**alpha-sarcoglycan precursor (NP_001137594.1) in Sus scrofa**

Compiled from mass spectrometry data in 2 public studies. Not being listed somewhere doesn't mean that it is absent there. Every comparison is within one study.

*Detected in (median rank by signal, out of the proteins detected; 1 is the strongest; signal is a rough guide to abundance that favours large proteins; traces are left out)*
skeletal muscle (thigh)  #680 of 1700 (1 study)
skeletal muscle (upper arm)  #700 of 1600 (1 study)
heart  #540 of 900 (1 study)
skeletal muscle  #980 of 1400 (1 study)

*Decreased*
skeletal muscle of domestic pigs | DMD exon 52 deletion vs wild type, younger than 1 week | quantified only in WT <1 week (n=4)